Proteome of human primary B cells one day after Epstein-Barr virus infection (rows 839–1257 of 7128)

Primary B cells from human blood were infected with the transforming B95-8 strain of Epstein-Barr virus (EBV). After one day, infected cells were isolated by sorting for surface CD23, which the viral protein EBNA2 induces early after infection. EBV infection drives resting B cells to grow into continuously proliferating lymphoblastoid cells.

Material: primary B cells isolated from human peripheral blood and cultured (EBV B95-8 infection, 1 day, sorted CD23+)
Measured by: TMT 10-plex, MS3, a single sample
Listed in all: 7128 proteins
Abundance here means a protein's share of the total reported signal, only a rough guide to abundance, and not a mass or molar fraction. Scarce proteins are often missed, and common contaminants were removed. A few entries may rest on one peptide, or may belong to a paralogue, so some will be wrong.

Rank	Gene name	Description	Abundance (ppm)
839	TUT4	Terminal uridylyltransferase 4	290
840	RABEP2	Rab GTPase-binding effector protein 2	290
841	PDAP1	28 kDa heat- and acid-stable phosphoprotein	290
842	STIM1	Stromal interaction molecule 1	290
843	DCPS	m7GpppX diphosphatase	290
844	CENPC	Centromere protein C	290
845	STAT6	Signal transducer and activator of transcription 6	290
846	PPP3CA	Protein phosphatase 3 catalytic subunit alpha	290
847	NHERF1	Na(+)/H(+) exchange regulatory cofactor NHE-RF1	290
848	RPLP0	Large ribosomal subunit protein uL10	290
849	SETD1A	Histone-lysine N-methyltransferase SETD1A	290
850	CHMP4B	Charged multivesicular body protein 4b	290
851	STAT5A	Signal transducer and activator of transcription 5A	290
852	ANP32A	Acidic leucine-rich nuclear phosphoprotein 32 family member A	290
853	HECTD1	E3 ubiquitin-protein ligase HECTD1	290
854	OSBPL8	Oxysterol-binding protein-related protein 8	290
855	UBR5	E3 ubiquitin-protein ligase UBR5	290
856	ZC3H13	Zinc finger CCCH domain-containing protein 13	290
857	PRDX6	Peroxiredoxin-6	290
858	CAD	Multifunctional protein CAD	290
859	TNRC6B	Trinucleotide repeat-containing gene 6B protein	290
860	MARCKS	Myristoylated alanine-rich C-kinase substrate	290
861	ACAT1	Acetyl-CoA acetyltransferase, mitochondrial	290
862	UTP6	U3 small nucleolar RNA-associated protein 6 homolog	290
863	HNRNPDL	Heterogeneous nuclear ribonucleoprotein D-like	290
864	FGD3	FYVE, RhoGEF and PH domain-containing protein 3	290
865	ARHGAP24	Rho GTPase-activating protein 24	290
866	MIA2	Melanoma inhibitory activity protein 2	290
867	RBM15	RNA-binding protein 15	290
868	LPXN	Leupaxin	290
869	BZW1	eIF5-mimic protein 2	290
870	KDM2A	Lysine-specific demethylase 2A	290
871	ARPC5	Actin-related protein 2/3 complex subunit 5	280
872	RPL24	Large ribosomal subunit protein eL24	280
873	EFTUD2	116 kDa U5 small nuclear ribonucleoprotein component	280
874	RIGI	Antiviral innate immune response receptor RIG-I	280
875	ACAA2	3-ketoacyl-CoA thiolase, mitochondrial	280
876	TBCA	Tubulin-specific chaperone A	280
877	LMO7	LIM domain only protein 7	280
878	UBR2	E3 ubiquitin-protein ligase UBR2	280
879	CYFIP1	Cytoplasmic FMR1-interacting protein 1	280
880	RNPEP	Aminopeptidase B	280
881	DHTKD1	2-oxoadipate dehydrogenase complex component E1	280
882	SHMT2	Serine hydroxymethyltransferase, mitochondrial	280
883	SYMPK	Symplekin	280
884	PNP	Purine nucleoside phosphorylase	280
885	SNX5	Sorting nexin-5	280
886	YWHAH	14-3-3 protein eta	280
887	ATP5F1C	ATP synthase F(1) complex subunit gamma, mitochondrial	280
888	PFKFB2	6-phosphofructo-2-kinase/fructose-2,6-bisphosphatase 2	280
889	NUP210	Nuclear pore membrane glycoprotein 210	280
890	CAPG	Macrophage-capping protein	280
891	RBM10	RNA-binding protein 10	280
892	STAG1	Cohesin subunit SA-1	280
893	EEF1G	Elongation factor 1-gamma	280
894	DEK	Protein DEK	280
895	MARCKSL1	MARCKS-related protein	280
896	CYB5R1	NADH-cytochrome b5 reductase 1	280
897	EFL1	Elongation factor-like GTPase 1	280
898	FRYL	Protein furry homolog-like	280
899	MTOR	Serine/threonine-protein kinase mTOR	280
900	ILKAP	Integrin-linked kinase-associated serine/threonine phosphatase 2C	280
901	PRKCD	Protein kinase C delta type	280
902	OXCT1	Succinyl-CoA:3-ketoacid coenzyme A transferase 1, mitochondrial	280
903	TFAM	Transcription factor A, mitochondrial	280
904	SQOR	Sulfide:quinone oxidoreductase, mitochondrial	280
905	MBD1	Methyl-CpG-binding domain protein 1	280
906	CDK11B	Cyclin-dependent kinase 11B	280
907	MAP2K2	Dual specificity mitogen-activated protein kinase kinase 2	280
908	TRAPPC9	Trafficking protein particle complex subunit 9	280
909	IKZF1	DNA-binding protein Ikaros	280
910	NUP205	Nuclear pore complex protein Nup205	280
911	DNM1L	Dynamin-1-like protein	280
912	KAT6A	Histone acetyltransferase KAT6A	280
913	IARS2	Isoleucine--tRNA ligase, mitochondrial	280
914	RALGPS2	Ras-specific guanine nucleotide-releasing factor RalGPS2	280
915	MYO1B	Unconventional myosin-Ib	280
916	SCAF1	Splicing factor, arginine/serine-rich 19	280
917	DCTN3	Dynactin subunit 3	270
918	HAGH	Hydroxyacylglutathione hydrolase, mitochondrial	270
919	VPS18	Vacuolar protein sorting-associated protein 18 homolog	270
920	ISG20	Interferon-stimulated gene 20 kDa protein	270
921	KARS1	Lysine--tRNA ligase	270
922	MAD1L1	Mitotic spindle assembly checkpoint protein MAD1	270
923	GABPA	GA-binding protein alpha chain	270
924	MCCC2	Methylcrotonoyl-CoA carboxylase beta chain, mitochondrial	270
925	SEC16A	Protein transport protein Sec16A	270
926	ME2	NAD-dependent malic enzyme, mitochondrial	270
927	DHX37	Probable ATP-dependent RNA helicase DHX37	270
928	ARFGEF2	Brefeldin A-inhibited guanine nucleotide-exchange protein 2	270
929	FLOT2	Flotillin-2	270
930	VDAC2	Non-selective voltage-gated ion channel VDAC2	270
931	TLR9	Toll-like receptor 9	270
932	MYL6	Myosin light polypeptide 6	270
933	GMPS	GMP synthase [glutamine-hydrolyzing]	270
934	ANKFY1	Rabankyrin-5	270
935	CC2D1A	Coiled-coil and C2 domain-containing protein 1A	270
936	CUL5	Cullin-5	270
937	SORL1	Sortilin-related receptor	270
938	NUP93	Nuclear pore complex protein Nup93	270
939	IRAK4	Interleukin-1 receptor-associated kinase 4	270
940	WDFY1	WD repeat and FYVE domain-containing protein 1	270
941	ACADVL	Very long-chain specific acyl-CoA dehydrogenase, mitochondrial	270
942	BUB3	Mitotic checkpoint protein BUB3	270
943	FAM169A	Soluble lamin-associated protein of 75 kDa	270
944	GOT2	Aspartate aminotransferase, mitochondrial	270
945	SMARCD2	SWI/SNF-related matrix-associated actin-dependent regulator of chromatin subfamily D member 2	270
946	RPL29	Large ribosomal subunit protein eL29	270
947	CUX1	Homeobox protein cut-like 1	270
948	HINT1	Adenosine 5'-monophosphoramidase HINT1	270
949	DLD	Dihydrolipoyl dehydrogenase, mitochondrial	270
950	PSMC1	26S proteasome regulatory subunit 4	270
951	CRYZ	Quinone oxidoreductase	270
952	RRP8	Ribosomal RNA-processing protein 8	270
953	INTS4	Integrator complex subunit 4	270
954	BRPF1	Peregrin	270
955	TRIO	Triple functional domain protein	270
956	NCKAP1L	Nck-associated protein 1-like	270
957	DLST	Dihydrolipoyllysine-residue succinyltransferase component of 2-oxoglutarate dehydrogenase complex, mitochondrial	270
958	UBR1	E3 ubiquitin-protein ligase UBR1	270
959	GLG1	Golgi apparatus protein 1	270
960	RPL10	Large ribosomal subunit protein uL16	270
961	RPL37A	Large ribosomal subunit protein eL43	270
962	CAPZA1	F-actin-capping protein subunit alpha-1	270
963	CPNE3	Copine-3	270
964	PCBP1	Poly(rC)-binding protein 1	270
965	PIP4K2B	Phosphatidylinositol 5-phosphate 4-kinase type-2 beta	270
966	RIF1	Telomere-associated protein RIF1	270
967	EIF3E	Eukaryotic translation initiation factor 3 subunit E	270
968	RFC1	Replication factor C subunit 1	270
969	RPS5	Small ribosomal subunit protein uS7	270
970	CSE1L	Exportin-2	270
971	SRSF2	Serine/arginine-rich splicing factor 2	270
972	TBK1	Serine/threonine-protein kinase TBK1	260
973	HIBCH	3-hydroxyisobutyryl-CoA hydrolase, mitochondrial	260
974	EIF2S1	Eukaryotic translation initiation factor 2 subunit 1	260
975	RPS6KA3	Ribosomal protein S6 kinase alpha-3	260
976	CDC5L	Cell division cycle 5-like protein	260
977	USO1	General vesicular transport factor p115	260
978	MSH2	DNA mismatch repair protein Msh2	260
979	PHB1	Prohibitin 1	260
980	VPS8	Vacuolar protein sorting-associated protein 8 homolog	260
981	TYMP	Thymidine phosphorylase	260
982	MBD4	Methyl-CpG-binding domain protein 4	260
983	RPS15	40S ribosomal protein S15	260
984	EP300	Histone acetyltransferase p300	260
985	LARP7	La-related protein 7	260
986	RUVBL1	RuvB-like 1	260
987	LIMD2	LIM domain-containing protein 2	260
988	OSBP	Oxysterol-binding protein 1	260
989	PTK2	Focal adhesion kinase 1	260
990	CDK5RAP3	CDK5 regulatory subunit-associated protein 3	260
991	CDK13	Cyclin-dependent kinase 13	260
992	LTN1	E3 ubiquitin-protein ligase listerin	260
993	VPS35L	VPS35 endosomal protein-sorting factor-like	260
994	EXOSC10	Exosome complex component 10	260
995	MARS1	Methionine--tRNA ligase, cytoplasmic	260
996	C9orf78	Splicing factor C9orf78	260
997	BLNK	B-cell linker protein	260
998	ST6GAL1	Beta-galactoside alpha-2,6-sialyltransferase 1	260
999	CHD2	Chromodomain-helicase-DNA-binding protein 2	260
1000	TRANK1	TPR and ankyrin repeat-containing protein 1	260
1001	CDKN1B	Cyclin-dependent kinase inhibitor 1B	260
1002	CLIC4	Chloride intracellular channel protein 4	260
1003	MTDH	Protein LYRIC	260
1004	AGK	Acylglycerol kinase, mitochondrial	260
1005	MAP4K4	Mitogen-activated protein kinase kinase kinase kinase 4	260
1006	EMSY	BRCA2-interacting transcriptional repressor EMSY	260
1007	ETFB	Electron transfer flavoprotein subunit beta	260
1008	RPS24	Small ribosomal subunit protein eS24	260
1009	SMARCC1	SWI/SNF complex subunit SMARCC1	260
1010	KMT2D	Histone-lysine N-methyltransferase 2D	250
1011	COPB1	Coatomer subunit beta	250
1012	NUCB1	Nucleobindin-1	250
1013	RDX	Radixin	250
1014	SMU1	WD40 repeat-containing protein SMU1	250
1015	RPL18	Large ribosomal subunit protein eL18	250
1016	CR1	Complement receptor type 1	250
1017	PITRM1	Presequence protease, mitochondrial	250
1018	TCF20	Transcription factor 20	250
1019	NCOA5	Nuclear receptor coactivator 5	250
1020	ELMO2	Engulfment and cell motility protein 2	250
1021	ETFA	Electron transfer flavoprotein subunit alpha, mitochondrial	250
1022	PUF60	Poly(U)-binding-splicing factor PUF60	250
1023	VMA22	Vacuolar ATPase assembly protein VMA22	250
1024	RASA2	Ras GTPase-activating protein 2	250
1025	SNRPA	U1 small nuclear ribonucleoprotein A	250
1026	SETD2	Histone-lysine N-methyltransferase SETD2	250
1027	ITGB3	Integrin beta-3	250
1028	HLA-DRB1	HLA class II histocompatibility antigen, DRB1 beta chain	250
1029	THOC1	THO complex subunit 1	250
1030	PHF2	Lysine-specific demethylase PHF2	250
1031	NUP88	Nuclear pore complex protein Nup88	250
1032	CLIP2	CAP-Gly domain-containing linker protein 2	250
1033	ARHGEF6	Rho guanine nucleotide exchange factor 6	250
1034	LYST	Lysosomal-trafficking regulator	250
1035	MIDEAS	Mitotic deacetylase-associated SANT domain protein	250
1036	WDR33	pre-mRNA 3' end processing protein WDR33	250
1037	KRI1	Protein KRI1 homolog	250
1038	HNRNPH1	Heterogeneous nuclear ribonucleoprotein H	250
1039	PIK3CD	Phosphatidylinositol 4,5-bisphosphate 3-kinase catalytic subunit delta isoform	250
1040	SH3BGRL3	SH3 domain-binding glutamic acid-rich-like protein 3	250
1041	GSTO1	Glutathione S-transferase omega-1	250
1042	NBAS	NBAS subunit of NRZ tethering complex	250
1043	GSTP1	Glutathione S-transferase P	250
1044	GOLGA2	Golgin subfamily A member 2	250
1045	CPT2	Carnitine O-palmitoyltransferase 2, mitochondrial	250
1046	RPL36A	Large ribosomal subunit protein eL42	250
1047	PLRG1	Pleiotropic regulator 1	250
1048	PPP1R10	Serine/threonine-protein phosphatase 1 regulatory subunit 10	250
1049	SUCLA2	Succinate--CoA ligase [ADP-forming] subunit beta, mitochondrial	250
1050	CALCOCO2	Calcium-binding and coiled-coil domain-containing protein 2	250
1051	DPP3	Dipeptidyl peptidase 3	250
1052	ATP6V1E1	V-type proton ATPase subunit E 1	250
1053	ARID2	AT-rich interactive domain-containing protein 2	250
1054	LDHB	L-lactate dehydrogenase B chain	250
1055	BCL7A	B-cell CLL/lymphoma 7 protein family member A	250
1056	RPS7	Small ribosomal subunit protein eS7	240
1057	DENND4A	C-myc promoter-binding protein	240
1058	ANKRD44	Serine/threonine-protein phosphatase 6 regulatory ankyrin repeat subunit B	240
1059	ECHDC1	Ethylmalonyl-CoA decarboxylase	240
1060	LYN	Tyrosine-protein kinase Lyn	240
1061	AGO4	Protein argonaute-4	240
1062	FLNC	Filamin-C	240
1063	ASAH1	Acid ceramidase	240
1064	UBE2N	Ubiquitin-conjugating enzyme E2 N	240
1065	RANBP3	Ran-binding protein 3	240
1066	CTNNBL1	Beta-catenin-like protein 1	240
1067	NCBP1	Nuclear cap-binding protein subunit 1	240
1068	PHF1	PHD finger protein 1	240
1069	HLA-DOB	HLA class II histocompatibility antigen, DO beta chain	240
1070	ARID4A	AT-rich interactive domain-containing protein 4A	240
1071	RIN3	Ras and Rab interactor 3	240
1072	ZFX	Zinc finger X-chromosomal protein	240
1073	CCDC88C	Protein Daple	240
1074	FCHO1	F-BAR domain only protein 1	240
1075	NUP155	Nuclear pore complex protein Nup155	240
1076	SSBP1	Single-stranded DNA-binding protein, mitochondrial	240
1077	ARFGAP3	ADP-ribosylation factor GTPase-activating protein 3	240
1078	DDX42	ATP-dependent RNA helicase DDX42	240
1079	SRI	Sorcin	240
1080	VPS16	Vacuolar protein sorting-associated protein 16 homolog	240
1081	YWHAQ	14-3-3 protein theta	240
1082	PABPC4	Polyadenylate-binding protein 4	240
1083	SRPK2	SRSF protein kinase 2	240
1084	PACS1	Phosphofurin acidic cluster sorting protein 1	240
1085	MICALL1	MICAL-like protein 1	240
1086	PITPNB	Phosphatidylinositol transfer protein beta isoform	240
1087	FUS	RNA-binding protein FUS	240
1088	NFRKB	Nuclear factor related to kappa-B-binding protein	240
1089	ALDH16A1	Aldehyde dehydrogenase family 16 member A1	240
1090	HARS1	Histidine--tRNA ligase, cytoplasmic	240
1091	PREX1	Phosphatidylinositol 3,4,5-trisphosphate-dependent Rac exchanger 1 protein	240
1092	NUP188	Nucleoporin NUP188	240
1093	PRRC2A	Protein PRRC2A	240
1094	RPL26	Large ribosomal subunit protein uL24	240
1095	IMPDH2	Inosine-5'-monophosphate dehydrogenase 2	240
1096	TPM4	Tropomyosin alpha-4 chain	240
1097	NDUFA7	NADH dehydrogenase [ubiquinone] 1 alpha subcomplex subunit 7	240
1098	ACTL6A	Actin-like protein 6A	240
1099	PSMD6	26S proteasome non-ATPase regulatory subunit 6	240
1100	CDC37	Hsp90 co-chaperone Cdc37	240
1101	ZNHIT6	Box C/D snoRNA protein 1	240
1102	ZNF318	Zinc finger protein 318	240
1103	ZC3H14	Zinc finger CCCH domain-containing protein 14	240
1104	TRAPPC8	Trafficking protein particle complex subunit 8	240
1105	TLN2	Talin-2	240
1106	RACK1	Small ribosomal subunit protein RACK1	240
1107	MYO5A	Unconventional myosin-Va	240
1108	AGPAT5	1-acyl-sn-glycerol-3-phosphate acyltransferase epsilon	240
1109	MICAL1	[F-actin]-monooxygenase MICAL1	240
1110	MYO1C	Unconventional myosin-Ic	240
1111	CHCHD3	MICOS complex subunit MIC19	240
1112	GATAD2A	Transcriptional repressor p66-alpha	240
1113	SRSF7	Serine/arginine-rich splicing factor 7	240
1114	SMARCE1	SWI/SNF-related matrix-associated actin-dependent regulator of chromatin subfamily E member 1	240
1115	RAB11FIP1	Rab11 family-interacting protein 1	240
1116	SEPT2	Septin-2	240
1117	STXBP2	Syntaxin-binding protein 2	240
1118	PRKAR2A	cAMP-dependent protein kinase type II-alpha regulatory subunit	240
1119	ZNF326	DBIRD complex subunit ZNF326	240
1120	NOB1	RNA-binding protein NOB1	230
1121	HADH	Hydroxyacyl-coenzyme A dehydrogenase, mitochondrial	230
1122	NUCKS1	Nuclear ubiquitous casein and cyclin-dependent kinase substrate 1	230
1123	RPL22	Large ribosomal subunit protein eL22	230
1124	EIF5A	Eukaryotic translation initiation factor 5A-1	230
1125	CAPN7	Calpain-7	230
1126	CLK1	Dual specificity protein kinase CLK1	230
1127	TBC1D1	TBC1 domain family member 1	230
1128	ERP29	Endoplasmic reticulum resident protein 29	230
1129	TMEM131L	Transmembrane protein 131-like	230
1130	VPS53	Vacuolar protein sorting-associated protein 53 homolog	230
1131	CCDC93	Coiled-coil domain-containing protein 93	230
1132	MTCL2	Microtubule cross-linking factor 2	230
1133	LRRC47	Leucine-rich repeat-containing protein 47	230
1134	GPD2	Glycerol-3-phosphate dehydrogenase, mitochondrial	230
1135	DNAJC13	DnaJ homolog subfamily C member 13	230
1136	CUL1	Cullin-1	230
1137	ACO1	Cytoplasmic aconitate hydratase	230
1138	MTCH2	Mitochondrial carrier homolog 2	230
1139	DLG1	Disks large homolog 1	230
1140	RAB7A	Ras-related protein Rab-7a	230
1141	UFD1	Ubiquitin recognition factor in ER-associated degradation protein 1	230
1142	CCDC47	PAT complex subunit CCDC47	230
1143	EPS15	Epidermal growth factor receptor substrate 15	230
1144	CSTB	Cystatin-B	230
1145	LONP1	Lon protease homolog, mitochondrial	230
1146	DIS3	Exosome complex exonuclease RRP44	230
1147	IRAG2	Inositol 1,4,5-triphosphate receptor associated 2	230
1148	SH3KBP1	SH3 domain-containing kinase-binding protein 1	230
1149	ACAD9	Complex I assembly factor ACAD9, mitochondrial	230
1150	GNL3	Guanine nucleotide-binding protein-like 3	230
1151	UBLCP1	Ubiquitin-like domain-containing CTD phosphatase 1	230
1152	AP1M1	AP-1 complex subunit mu-1	230
1153	HEATR1	HEAT repeat-containing protein 1	230
1154	ABCF2	ATP-binding cassette sub-family F member 2	230
1155	TTC7A	Tetratricopeptide repeat protein 7A	230
1156	HYOU1	Hypoxia up-regulated protein 1	230
1157	CHD1	Chromodomain-helicase-DNA-binding protein 1	230
1158	CELF2	CUGBP Elav-like family member 2	230
1159	WASHC5	WASH complex subunit 5	230
1160	HNRNPA0	Heterogeneous nuclear ribonucleoprotein A0	230
1161	CMAS	N-acylneuraminate cytidylyltransferase	230
1162	RPL23A	Large ribosomal subunit protein uL23	230
1163	VPS4B	Vacuolar protein sorting-associated protein 4B	230
1164	SIPA1L3	Signal-induced proliferation-associated 1-like protein 3	230
1165	IKZF3	Zinc finger protein Aiolos	230
1166	ACBD3	Golgi resident protein GCP60	230
1167	PPA2	Inorganic pyrophosphatase 2, mitochondrial	230
1168	SEC23B	Protein transport protein Sec23B	230
1169	CTDP1	RNA polymerase II subunit A C-terminal domain phosphatase	230
1170	RPL31	Large ribosomal subunit protein eL31	230
1171	PDPR	Pyruvate dehydrogenase phosphatase regulatory subunit, mitochondrial	230
1172	ACADM	Medium-chain specific acyl-CoA dehydrogenase, mitochondrial	230
1173	NAGK	N-acetyl-D-glucosamine kinase	230
1174	RBIS	Ribosomal biogenesis factor	230
1175	MAPK1	Mitogen-activated protein kinase 1	230
1176	GPATCH4	G patch domain-containing protein 4	230
1177	PRKCE	Protein kinase C epsilon type	230
1178	GATAD2B	Transcriptional repressor p66-beta	220
1179	PIK3AP1	Phosphoinositide 3-kinase adapter protein 1	220
1180	RPAP3	RNA polymerase II-associated protein 3	220
1181	ST13	Hsc70-interacting protein	220
1182	RPL15	Large ribosomal subunit protein eL15	220
1183	PGM1	Phosphoglucomutase-1	220
1184	GSN	Gelsolin	220
1185	WASF2	Actin-binding protein WASF2	220
1186	COTL1	Coactosin-like protein	220
1187	IK	Protein Red	220
1188	SART1	U4/U6.U5 tri-snRNP-associated protein 1	220
1189	LUZP1	Leucine zipper protein 1	220
1190	VIRMA	Protein virilizer homolog	220
1191	ZNF644	Zinc finger protein 644	220
1192	COX5B	Cytochrome c oxidase subunit 5B, mitochondrial	220
1193	RPS20	Small ribosomal subunit protein uS10	220
1194	EIF3L	Eukaryotic translation initiation factor 3 subunit L	220
1195	AASS	Alpha-aminoadipic semialdehyde synthase, mitochondrial	220
1196	IQGAP2	Ras GTPase-activating-like protein IQGAP2	220
1197	NAMPT	Nicotinamide phosphoribosyltransferase	220
1198	DPYSL2	Dihydropyrimidinase-related protein 2	220
1199	CAB39	Calcium-binding protein 39	220
1200	WTAP	Pre-mRNA-splicing regulator WTAP	220
1201	EIF5	Eukaryotic translation initiation factor 5	220
1202	RNF40	E3 ubiquitin-protein ligase BRE1B	220
1203	TNPO1	Transportin-1	220
1204	VPS50	Syndetin	220
1205	HOOK3	Protein Hook homolog 3	220
1206	SACM1L	Phosphatidylinositol-3-phosphatase SAC1	220
1207	CMTR1	Cap-specific mRNA (nucleoside-2'-O-)-methyltransferase 1	220
1208	DENND3	DENN domain-containing protein 3	220
1209	GPX1	Glutathione peroxidase 1	220
1210	PEPD	Xaa-Pro dipeptidase	220
1211	TFIP11	Tuftelin-interacting protein 11	220
1212	CDC40	Pre-mRNA-processing factor 17	220
1213	CCDC9	Coiled-coil domain-containing protein 9	220
1214	ZZEF1	Zinc finger ZZ-type and EF-hand domain-containing protein 1	220
1215	RPN2	Dolichyl-diphosphooligosaccharide--protein glycosyltransferase subunit 2	220
1216	PAX5	Paired box protein Pax-5	220
1217	STK26	Serine/threonine-protein kinase 26	220
1218	ALMS1	Centrosome-associated protein ALMS1	220
1219	HLA-C	HLA class I histocompatibility antigen, C alpha chain	220
1220	SETDB1	Histone-lysine N-methyltransferase SETDB1	220
1221	RABGEF1	Rab5 GDP/GTP exchange factor	220
1222	SNX29	Sorting nexin-29	220
1223	GNL2	Nucleolar GTP-binding protein 2	220
1224	TBC1D9B	TBC1 domain family member 9B	220
1225	CARS1	Cysteine--tRNA ligase, cytoplasmic	220
1226	NFATC3	Nuclear factor of activated T-cells, cytoplasmic 3	220
1227	EHMT1	Histone-lysine N-methyltransferase EHMT1	220
1228	HGS	Hepatocyte growth factor-regulated tyrosine kinase substrate	220
1229	PRPF38B	Pre-mRNA-splicing factor 38B	220
1230	BMS1	Ribosome biogenesis protein BMS1 homolog	220
1231	PSMC5	26S proteasome regulatory subunit 8	220
1232	RAB3GAP2	Rab3 GTPase-activating protein non-catalytic subunit	220
1233	DDX50	ATP-dependent RNA helicase DDX50	220
1234	LAIR1	Leukocyte-associated immunoglobulin-like receptor 1	220
1235	TPP2	Tripeptidyl-peptidase 2	220
1236	PUM1	Pumilio homolog 1	220
1237	POLR1A	DNA-directed RNA polymerase I subunit RPA1	220
1238	SF3A2	Splicing factor 3A subunit 2	220
1239	MALT1	Mucosa-associated lymphoid tissue lymphoma translocation protein 1	220
1240	MLH1	DNA mismatch repair protein Mlh1	220
1241	KDM4B	Lysine-specific demethylase 4B	220
1242	RARS1	Arginine--tRNA ligase, cytoplasmic	220
1243	KYAT3	Kynurenine--oxoglutarate transaminase 3	220
1244	DIABLO	Diablo IAP-binding mitochondrial protein	220
1245	CNBP	CCHC-type zinc finger nucleic acid binding protein	220
1246	MAGED2	Melanoma-associated antigen D2	220
1247	ARID4B	AT-rich interactive domain-containing protein 4B	220
1248	YBX1	Y-box-binding protein 1	220
1249	UTP25	U3 small nucleolar RNA-associated protein 25 homolog	220
1250	RPS21	Small ribosomal subunit protein eS21	220
1251	AMPD2	AMP deaminase 2	220
1252	PALS2	Protein PALS2	220
1253	KMO	Kynurenine 3-monooxygenase	220
1254	PIKFYVE	1-phosphatidylinositol 3-phosphate 5-kinase	220
1255	PSMA3	Proteasome subunit alpha type-3	220
1256	KHDRBS1	KH domain-containing, RNA-binding, signal transduction-associated protein 1	210
1257	GMIP	GEM-interacting protein	210